## Pseudomonas aeruginosa N-succinylglutamate 5-semialdehyde dehydrogenase (astD) [O50174]

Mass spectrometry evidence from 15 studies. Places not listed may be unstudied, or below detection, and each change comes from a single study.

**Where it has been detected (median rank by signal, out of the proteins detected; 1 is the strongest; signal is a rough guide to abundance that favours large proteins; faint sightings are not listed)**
- cultured cells (Pseudomonas aeruginosa with Pseudomonas phage WCHPA-P1): no. 350 of 3400 (1 study)
- cultured cells: no. 500 of 2800 (12 studies, middle half 340 to 840)
- cultured cells (Pseudomonas aeruginosa with Pseudomonas phage phiKZ): no. 880 of 3000 (2 studies, 770 to 1000)
- intracellular in epithelial cells (Pseudomonas aeruginosa with Homo sapiens): no. 1200 of 4200 (1 study)

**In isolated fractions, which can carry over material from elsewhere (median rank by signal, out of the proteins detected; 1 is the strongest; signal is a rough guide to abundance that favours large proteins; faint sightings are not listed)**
- cultured cells, membranes: no. 770 of 3600 (1 study)

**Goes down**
- carbenicillin (4 h) vs untreated 4 h control — Pseudomonas aeruginosa clinical isolate LESB58 grown in cation-adjusted Mueller-Hinton broth — 1.8-fold (n=4)
- oxaborole-resistant mutant 10 vs wild type — Pseudomonas aeruginosa cultured in LB medium to early stationary phase — 1.6-fold (n=4)